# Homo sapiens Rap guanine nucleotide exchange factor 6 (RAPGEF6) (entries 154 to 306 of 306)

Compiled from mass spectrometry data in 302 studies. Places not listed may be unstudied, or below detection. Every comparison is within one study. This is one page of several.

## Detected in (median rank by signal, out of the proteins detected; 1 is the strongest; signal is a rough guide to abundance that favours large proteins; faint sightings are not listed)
- Caco-2 cells	no. 4400 of 7100 (2 studies, 3800 to 5000)
- MCF10A cells	no. 4500 of 7300 (4 studies, 1600 to 5300)
- PANC-1 cells	no. 4500 of 7200 (4 studies, 3300 to 5300)
- H1299 cells	no. 4600 of 7500 (2 studies, 4600 to 4700)
- NCI-H660 cells	no. 5200 of 9500 (1 study)
- EOL-1 cells	no. 4100 of 5900 (1 study)
- Merkel cell carcinoma xenograft tumor (Homo sapiens with Mus musculus)	no. 5500 of 11000 (1 study)
- KM12C cells	no. 4400 of 6800 (1 study)
- MFM223 and MDA-MB-231 cells	no. 4500 of 6900 (1 study)
- liver sinusoidal endothelial cells	no. 4500 of 6800 (1 study)
- HaCaT cells	no. 5000 of 8400 (3 studies, 3300 to 5400)
- Huh7 cells (Homo sapiens with Severe acute respiratory syndrome coronavirus 2)	no. 4700 of 7600 (1 study)
- lung	no. 5100 of 8800 (1 study)
- U-87 MG cells	no. 4900 of 7900 (2 studies, 4800 to 4900)
- PC-3 cells	no. 5000 of 8300 (2 studies, 4800 to 5200)
- MV4-11 cells	no. 4600 of 7000 (4 studies, 3800 to 5100)
- prostate cancer cells	no. 5400 of 9600 (1 study)
- NCI-H1568 cells	no. 4700 of 7200 (1 study)
- H460 cells	no. 4500 of 6500 (1 study)
- Hep3B2.1-7 cells	no. 4500 of 6600 (1 study)
- LX-2 cells	no. 4800 of 7300 (2 studies, 4700 to 4900)
- iPSC-derived neuronal cells	no. 4900 of 7600 (1 study)
- LNCaP cells	no. 4600 of 6700 (3 studies, 3400 to 4700)
- MEG-01 cells	no. 4800 of 7300 (2 studies, 4800 to 4900)
- Caco-2 cells (Homo sapiens with Severe acute respiratory syndrome coronavirus 2)	no. 4900 of 7400 (1 study)
- NCI-H1975 cells	no. 5100 of 7900 (1 study)
- mobilized peripheral blood CD34+ cells	no. 5300 of 8300 (1 study)
- NCI-H2030 cells	no. 5200 of 7900 (1 study)
- SW1990 cells	no. 4900 of 7000 (1 study)
- colon organoids	no. 5200 of 7500 (1 study)
- HEK293 Flp-In cells	no. 5500 of 8400 (1 study)
- BLM cells	no. 5300 of 7700 (1 study)
- Flp-In 293 cells	no. 5300 of 7700 (1 study)
- SW1463 cells	no. 5700 of 8600 (1 study)
- iPSC-derived cardiomyocytes	no. 6500 of 11000 (1 study)
- IMR-90 cells	no. 5700 of 8500 (1 study)
- lentoid bodies	no. 5800 of 8700 (1 study)

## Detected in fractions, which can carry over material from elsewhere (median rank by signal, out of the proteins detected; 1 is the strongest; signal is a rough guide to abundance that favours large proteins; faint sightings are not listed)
- plasma cells, cell surface	no. 710 of 3500 (1 study)

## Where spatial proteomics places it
- cytosol	NCI-H2009 cells, HEK293 cells

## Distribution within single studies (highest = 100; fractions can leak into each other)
- haematopoietic and lymphoid cancer cell lines 100, pleura cancer cell lines 54, stomach cancer cell lines 54, large intestine cancer cell lines 53, down to biliary tract cancer cell lines 29
- Panc 10.05 cells 100, MIA PaCa-2 cells 64, AsPC-1 cells 62, PANC-1 cells 51, down to SW1990 cells 19

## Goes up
- human Calu-3 cells; SARS-CoV-2 infection (24 h) vs mock: 2.6× (n=3)
- CD34-positive hematopoietic stem cells from mobilized peripheral blood of healthy donors, expanded in vitro; 14 days on 2D polystyrene vs day 0: 1.6× (n=4)
- human hiPSC-derived Ngn2-induced neurons vs human hiPSCs; Ngn2-induced neurons (18 days) vs hiPSCs: 2.3× (n=2)
- human pluripotent stem cells differentiating into cerebral organoids; 8 days vs 0 min of differentiation: 1.4× (n=4)
- tissue-engineered human veins; reconditioning with whole blood vs decellularized: 1.5× (n=15)

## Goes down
- human 1BR3-hTERT immortalized fibroblasts; 6 Gy irradiation (48 h) vs untreated, in PBRM1 knockout cells: 1.3× (n=2)
- human A549 lung carcinoma cells; cisplatin vs dimethylformamide vehicle: 1.5× (n=5)
- human ASC/TERT1 adipose-derived mesenchymal stem cells carrying an empty vector; osteogenic induction for 14 days vs growth medium (day 0), mock control cells: 1.6× (n=3)
- human CHLA-10 Ewing sarcoma cells with doxycycline-inducible EWSR1-FLI1 shRNA; doxycycline-induced EWSR1-FLI1 knockdown vs untreated: 2× (n=3)
- 10-week cortical organoids differentiated from human induced pluripotent stem cells vs human induced pluripotent stem cells (UCLiOO017-A-1 line); cortical organoids (IDMA medium) vs undifferentiated iPSCs: quantified only in iPSC (n=3)
- human EW-22 Ewing sarcoma cells with doxycycline-inducible EWSR1-FLI1 shRNA; doxycycline-induced EWSR1-FLI1 knockdown vs untreated: 1.7× (n=3)
- human GSC456 glioblastoma stem cells; YRDC knockdown vs control knockdown, both in high threonine medium: 1.5× (n=4)
- human HEK293T cells; cysteine-free medium vs complete medium (24 h): 1.7× (n=4)
- human HEK293T cells; MG132 vs DMSO in complete medium: 1.8× (n=4)
- human HEK293T cells; MG132 vs DMSO in cysteine-free medium: 2.4× (n=4)
- human HL-60 acute myeloid leukemia cells; venetoclax-azacitidine resistant subline vs parental: 1.6× (n=4)
- human HMC3 microglial cells; narciclasine (24 h) vs DMSO: 1.9× (n=3)
- human HMC3 microglial cells; Torin2 (24 h) vs DMSO: 1.8× (n=3)
- proliferative early-passage human IMR90 lung fibroblasts; serum starvation (0.01% FBS, 1 day) vs complete medium: quantified only in untreated (n=3)
- H9 human embryonic stem cells differentiating into induced neurons by NGN2 induction; day 8 vs day 0 of neuronal differentiation: 1.4× (n=2)
- human KOLF2.1J iPSCs differentiated into neurons in culture; day 10 of neuronal differentiation vs undifferentiated iPSCs: 1.7× (n=5)
- human KOLF2.1J iPSCs differentiated into neurons in culture; day 14 of neuronal differentiation vs undifferentiated iPSCs: 2× (n=5)
- human KOLF2.1J iPSCs differentiated into neurons in culture; day 21 of neuronal differentiation vs undifferentiated iPSCs: 1.9× (n=5)
- human KOLF2.1J iPSCs differentiated into neurons in culture; day 28 of neuronal differentiation vs undifferentiated iPSCs: 2.2× (n=5)
- human jejunal enteroids derived from adult stem cells; apical-out suspension culture vs Matrigel culture, both in differentiation medium for 6 days: 5.3× (n=4)
- human MCF10A cells; TGF-β1 (10 days) vs untreated: 1.3× (n=2)
- human MDA-MB-231 breast cancer cells; palbociclib (7 days) vs DMSO, in serum-containing medium: 1.3× (n=2)
- primary human myotubes differentiated in culture from skeletal muscle myoblasts in serum-free medium; IGF1 supplementation vs none, day 3 of differentiation: 2.6× (n=4)
- primary human myotubes differentiated in culture from skeletal muscle myoblasts in serum-free medium; IGF1 supplementation vs none, day 5 of differentiation: 3.8× (n=4)
- primary human myotubes differentiated in culture from skeletal muscle myoblasts in serum-free medium; IGF1 supplementation vs none, day 7 of differentiation: 3.9× (n=4)
- primary human myotubes differentiated in culture from skeletal muscle myoblasts in serum-free medium; IGF1 supplementation vs none, day 8 of differentiation: 3.9× (n=4); this study has 4 more such comparisons
- human OMM2.5 uveal melanoma cells expressing Cas9 with a doxycycline-inducible CDS2 sgRNA; doxycycline-induced CDS2 knockout vs DMSO vehicle: 1.3× (n=3)
- human PaTu-8902 pancreatic cancer cells; 5 uM brequinar (24 h) vs DMSO: 1.3× (n=3)
- human PaTu-8988T pancreatic cancer cells; 5 uM brequinar (24 h) vs DMSO: 1.7× (n=3)
- human ReNcell neural stem cells differentiated into neurons; day 3 vs day 0 of neuronal induction, 2D culture: 1.8× (n=2)
- human ReNcell neural stem cells differentiated into neurons; day 8 vs day 0 of neuronal induction, 2D culture: 2.7× (n=2)
- human ReNcell neural stem cells differentiated into neurons; day 18 vs day 0 of neuronal induction, 2D culture: 2.6× (n=2)
- human ReNcell neural stem cells differentiated into neurons; day 8 vs day 0 of neuronal induction, 3D culture: 1.5× (n=2)
- human SK-N-BE2 neuroblastoma cells expressing Cas9; MPP8 knockout vs non-targeting control: 1.6× (n=3)

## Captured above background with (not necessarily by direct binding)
- PhastID proximity-labeling streptavidin pull-downs from human A549 cells; KRAS G12C PhastID pull-down vs no-bait control: 11× (n=3)
- PhastID proximity-labeling streptavidin pull-downs from human A549 cells; KRAS G12D PhastID pull-down vs no-bait control: 8.4× (n=3)
- PhastID proximity-labeling streptavidin pull-downs from human A549 cells; KRAS G12V PhastID pull-down vs no-bait control: 22× (n=3)
- streptavidin pull-downs of biotinylated proteins from human T-REx Flp-In HEK293 cells expressing Flag-miniTurbo; miniTurbo-NEDD4-1 proximity labeling vs miniTurbo alone: 16× (n=2)
- streptavidin pull-downs of biotinylated proteins from human HEK293 DPP9 knockout Flp-In T-REx cells; HA-miniTurboID-DPP9 pull-down vs DPP9 knockout cells without bait: quantified only in mTB-DPP9 bait (n=3)
- streptavidin pull-downs from human HEK293T cells transiently expressing BirA* fusion proteins; BirA*-LSD1 pull-down vs BirA*-NLS: 3.4× (n=3)
- streptavidin pull-downs from human HEK293T cells transiently expressing BirA* fusion proteins; HDAC1-BirA* pull-down vs BirA*-NLS: 3.9× (n=3)
- streptavidin pull-downs from human HEK293T cells transiently expressing BirA* fusion proteins; BirA*-PHF21A pull-down vs BirA*-NLS: 3× (n=3)
- BioID streptavidin pull-downs from human HEK293T cells; TRMT112-BirA* pull-down vs eGFP-BirA*: 2.9× (n=5)
- BioID2 streptavidin pull-downs from human HEK293T cells; BioID2-LRRK2 pull-down vs BioID2 tag alone: 16× (n=9)
- streptavidin pull-downs of biotinylated proteins from human Jurkat T cells; Kv1.3-TurboID fusion pull-down vs non-TurboID control pull-down: quantified only in Kv1.3-TurboID (n=3)
- streptavidin BioID pull-downs from human LX-2 hepatic stellate cells; BirA-YAP pull-down vs BirA empty: quantified only in BirA-YAP (n=3)
- streptavidin BioID pull-downs from human LX-2 hepatic stellate cells; BirA-TAZ pull-down vs BirA empty: quantified only in BirA-TAZ (n=3)
- streptavidin pull-downs of biotinylated proteins from human MRC-5/hTERT lung fibroblasts expressing TurboID fusions; TYK2-TurboID vs TurboID-GFP-NES, both with IFN-α2 for 120 min: 9.8× (n=3)
- anti-MFN2 immunoprecipitations from human MShef11 embryonic stem cells vs anti-IgG control immunoprecipitations from human MShef11 embryonic stem cells; MFN2 pull-down vs IgG control pull-down, in wild-type cells: quantified only in WT MFN2 IP (n=3)
- streptavidin pull-downs from human NB4 promyelocytic leukemia cells differentiated with ATRA for 7 days; BirA-KINDLIN3 vs wild type, both with biotin: 14× (n=3)

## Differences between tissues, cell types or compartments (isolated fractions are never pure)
- Homo sapiens CD4+ T cells; nucleus vs cytosol, resting cells: 3.2× lower (n=3)
- Homo sapiens CD4+ T cells; membrane/organelle fraction vs cytosol, resting cells: 1.7× lower (n=3)
- Homo sapiens; HT-29 cells vs iPSCs: 1.5× higher (n=3)
- Homo sapiens; RKO cells vs iPSCs: 1.7× higher (n=3)

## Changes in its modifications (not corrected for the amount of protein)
- S1070 phosphorylation (Q8TEU7): human cardiac myocytes (HCM) in culture; 10% serum (10 min) vs untreated: 9.4× higher (n=4)
- S1070 phosphorylation (Q8TEU7): human DLD-1 cells; 10% serum (10 min) vs untreated: 3.3× higher (n=4)
- S1070 phosphorylation (Q8TEU7): human HaCaT cells; 10% serum (10 min) vs untreated: 32× higher (n=4)
- S1070 phosphorylation (Q8TEU7): human SW-480 colorectal adenocarcinoma cells; LB-100 (4 µM, 12 h) vs untreated: quantified only in LB-100 (n=4)
- S1073 phosphorylation (Q8TEU7): human DLD-1 cells; 10% serum (10 min) vs untreated: 1.8× higher (n=4)
- S1093 phosphorylation (Q8TEU7): human retinal pigment epithelial cells; USP7 inhibitor (4 h) vs untreated: 1.5× higher (n=2)
- S1093 phosphorylation (Q8TEU7): human retinal pigment epithelial cells; okadaic acid vs untreated: 1.4× lower (n=3)
- S1094 phosphorylation (Q8TEU7): human BL-2 Burkitt lymphoma cells; 30 min anti-IgM stimulation vs unstimulated, both with DMSO solvent: 1.4× higher (n=2)
- S1094 phosphorylation (Q8TEU7): human NCI-H358 lung cancer cells; MRTX1257 (24 h) vs DMSO: 1.4× lower (n=4)
- S1094 phosphorylation (Q8TEU7): human NCI-H358 lung cancer cells; MRTX1257 (72 h) vs DMSO: 1.3× lower (n=4)
- S1094 phosphorylation (Q8TEU7): human HCT116 cells; Salmonella infection (30 min) vs uninfected: 1.6× higher (n=3)
- S1094 phosphorylation (Q8TEU7): human pluripotent stem cells differentiating into cerebral organoids; 4 days vs 0 min of differentiation: 1.3× higher (n=4)
- S1094 phosphorylation (Q8TEU7): human pluripotent stem cells differentiating into cerebral organoids; 8 days vs 0 min of differentiation: 1.7× higher (n=4)
- S1094 phosphorylation (Q8TEU7): human SW-480 colorectal adenocarcinoma cells; LB-100 (4 µM, 12 h) vs untreated: 1.8× higher (n=4)
- S1157 phosphorylation (Q8TEU7): human cardiac myocytes (HCM) in culture; 10% serum (10 min) vs untreated: 1.9× lower (n=4)
- S1157 phosphorylation (Q8TEU7): human HaCaT cells; 10% serum (10 min) vs untreated: 4.1× lower (n=4)
- S1179 phosphorylation (Q8TEU7): human cardiac myocytes (HCM) in culture; 10% serum (10 min) vs untreated: 4.1× higher (n=4)
- S1236 phosphorylation (Q8TEU7): human HaCaT cells; 10% serum (10 min) vs untreated: 14× lower (n=4)
- S1236 phosphorylation (Q8TEU7): human ML-1 cells; 10% serum (10 min) vs untreated: 32× lower (n=4)
- S1237 phosphorylation (Q8TEU7): human cardiac myocytes (HCM) in culture; 10% serum (10 min) vs untreated: 2.1× higher (n=4)
- S1237 phosphorylation (Q8TEU7): human OVCAR5 ovarian cancer cells; cisplatin for 24 h vs untreated, V5 control cells: 2.3× higher (n=4)
- S1237 phosphorylation (Q8TEU7): human OVCAR5 ovarian cancer cells; cisplatin for 24 h vs untreated, V5-CT45 cells: 3.3× higher (n=4)
- S1241 phosphorylation (Q8TEU7): human cardiac myocytes (HCM) in culture; 10% serum (10 min) vs untreated: 2.1× higher (n=4)
- S1241 phosphorylation (Q8TEU7): human OVCAR5 ovarian cancer cells; cisplatin for 24 h vs untreated, V5 control cells: 1.6× higher (n=4)
- S1241 phosphorylation (Q8TEU7): human OVCAR5 ovarian cancer cells; cisplatin for 24 h vs untreated, V5-CT45 cells: 2× higher (n=4)
- S1427 phosphorylation (Q8TEU7): human BL-2 Burkitt lymphoma cells; 30 min anti-IgM stimulation vs unstimulated, both with DMSO solvent: 4.2× higher (n=2)
- S1494 phosphorylation (Q8TEU7): human BT-474 cells; 10% serum (10 min) vs untreated: 4.3× lower (n=4)
- S1494 phosphorylation (Q8TEU7): human DLD-1 cells; 10% serum (10 min) vs untreated: 1.7× lower (n=4)
- S1494 phosphorylation (Q8TEU7): human NCI-H358 lung cancer cells; MRTX1257 (24 h) vs DMSO: 2.1× lower (n=4)
- S1494 phosphorylation (Q8TEU7): human ML-1 cells; 10% serum (10 min) vs untreated: 6.5× lower (n=4)
- S1494 phosphorylation (Q8TEU7): human RPE-1 retinal pigment epithelial cells; DYRK1A(WT)-SFB overexpression vs parental: 3.1× lower (n=4)
- S1494 phosphorylation (Q8TEU7): human RPE-1 retinal pigment epithelial cells; kinase-dead DYRK1A(K188R)-SFB vs wild-type DYRK1A-SFB overexpression: 2.5× higher (n=4)
- S1494 phosphorylation (Q8TEU7): human SW837 colorectal cancer cells; MRTX1257 (24 h) vs DMSO: 1.8× lower (n=4)
- S230 phosphorylation (Q8TEU7): human RPE1 epithelial cells; DYRK1B-SFB overexpression (doxycycline, 36 h) vs DYRK1B control line: 2.7× lower (n=2)
- S230 phosphorylation (Q8TEU7): human skin-derived mast cells cultured from skin; SCF (8 min) vs untreated: 2.1× higher (n=3)
- S230 phosphorylation (Q8TEU7): human skin-derived mast cells cultured from foreskin tissue; SCF (8 min) vs untreated: 2.1× higher (n=3)
- S644 phosphorylation (Q8TEU7): human BL-2 Burkitt lymphoma cells; 30 min anti-IgM stimulation vs unstimulated, both with DMSO solvent: 1.5× higher (n=2)
- S644 phosphorylation (Q8TEU7): human cardiac myocytes (HCM) in culture; 10% serum (10 min) vs untreated: 1.7× higher (n=4)
- S644 phosphorylation (Q8TEU7): human HCT116 cells; Salmonella infection (30 min) vs uninfected: 2.1× higher (n=3)
- S644 phosphorylation (Q8TEU7): human MCF7 breast cancer cells; tamoxifen-resistant (TAMR) vs parental, both serum-starved and unstimulated: 5.7× higher (n=3)
- S644 phosphorylation (Q8TEU7): human ML-1 cells; 10% serum (10 min) vs untreated: 1.7× higher (n=4)
- S644 phosphorylation (Q8TEU7): human OVCAR5 ovarian cancer cells; cisplatin for 24 h vs untreated, V5-CT45 cells: 7.8× higher (n=4)
- S644 phosphorylation (Q8TEU7): human SH-SY5Y neuroblastoma cells, serum-starved for 4 h; 1Ins analog (10 nM, 15 min) vs unstimulated: quantified only in 1Ins analog (n=6)
- S701 phosphorylation (Q8TEU7): human BT-474 cells; 10% serum (10 min) vs untreated: 8.5× lower (n=4)
- T1507 phosphorylation (Q8TEU7): human cardiac myocytes (HCM) in culture; 10% serum (10 min) vs untreated: 3.2× higher (n=4)
- T1507 phosphorylation (Q8TEU7): human DLD-1 cells; 10% serum (10 min) vs untreated: 2× higher (n=4)
- T1507 phosphorylation (Q8TEU7): human HaCaT cells; 10% serum (10 min) vs untreated: 2.7× higher (n=4)
- T1507 phosphorylation (Q8TEU7): human HepG2 cells; 10% serum (10 min) vs untreated: 2× higher (n=4)
- T1507 phosphorylation (Q8TEU7): human ML-1 cells; 10% serum (10 min) vs untreated: 3.5× higher (n=4)
- T668 phosphorylation (Q8TEU7): human pluripotent stem cells differentiating into cerebral organoids; 4 days vs 0 min of differentiation: 1.5× higher (n=4)
- T668 phosphorylation (Q8TEU7): human pluripotent stem cells differentiating into cerebral organoids; 8 days vs 0 min of differentiation: 1.5× higher (n=4)
- Y1490 phosphotyrosine (Q8TEU7): human TMD8 lymphoma cells expressing BTK; BTK L528W vs wild-type BTK, both DMSO-treated: 1.9× higher (n=2)
- Y1490 phosphotyrosine (Q8TEU7): human TMD8 lymphoma cells expressing BTK; pirtobrutinib vs DMSO in BTK L528W cells: 1.5× lower (n=3)